## Fatty acids, bile acids and oxylipins in blood plasma from people with Down syndrome

EDTA plasma from people with trisomy 21 (Down syndrome) in a large cohort study was extracted with cold methanol. Free fatty acids, bile acids, lysophosphatidic acids and oxylipins were measured by reversed-phase LC-MS in negative ion mode.

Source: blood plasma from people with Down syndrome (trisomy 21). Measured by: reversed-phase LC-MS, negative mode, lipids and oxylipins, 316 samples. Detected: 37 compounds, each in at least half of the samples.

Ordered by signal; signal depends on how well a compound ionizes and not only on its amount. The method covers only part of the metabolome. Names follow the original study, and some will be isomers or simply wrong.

| rank | metabolite | detected in |
| --- | --- | --- |
| 1 | FA 18:1 | 316/316 |
| 2 | Palmitic acid | 316/316 |
| 3 | Linoleic acid | 316/316 |
| 4 | Stearic acid | 316/316 |
| 5 | FA 16:1 | 316/316 |
| 6 | FA 18:3 | 316/316 |
| 7 | Eicosatetraenoic acid | 316/316 |
| 8 | Docosahexaenoic acid | 316/316 |
| 9 | Glycochenodeoxycholic acid | 316/316 |
| 10 | Dihomo-gamma-linolenic acid | 316/316 |
| 11 | FA 24:1 | 316/316 |
| 12 | Deoxycholic acid | 311/316 |
| 13 | Eicosapentaenoic acid | 316/316 |
| 14 | Chenodeoxycholic acid | 314/316 |
| 15 | Glycocholic acid | 316/316 |
| 16 | Taurochenodeoxycholic acid | 316/316 |
| 17 | Ursodeoxycholic acid | 315/316 |
| 18 | LPA 18:2 | 316/316 |
| 19 | Taurodeoxycholic acid | 313/316 |
| 20 | 12,13-DiHOME | 316/316 |
| 21 | Cholic acid | 316/316 |
| 22 | Stearidonic acid | 316/316 |
| 23 | Prostaglandin A3 or Prostaglandin B3 | 316/316 |
| 24 | Taurocholic acid | 316/316 |
| 25 | LPA 20:4 | 316/316 |
| 26 | Dodecanedioic acid | 316/316 |
| 27 | Prostaglandin A2 or Prostaglandin B2 or Prostaglandin J2 | 311/316 |
| 28 | Taurolithocholic acid | 316/316 |
| 29 | LPI | 286/316 |
| 30 | LPA 16:0 | 316/316 |
| 31 | LPA | 316/316 |
| 32 | 11-HETE | 315/316 |
| 33 | Tauroursodeoxycholic acid | 315/316 |
| 34 | 12-HETE | 315/316 |
| 35 | 5-HETE | 310/316 |
| 36 | LPA 16:1 | 305/316 |
| 37 | 15(S)-HETE | 298/316 |

The major non-esterified fatty acids, oleic, palmitic, linoleic and stearic acid, carry most of the signal. Glycochenodeoxycholic acid leads the bile acids, and HETEs and prostaglandins appear only at trace levels.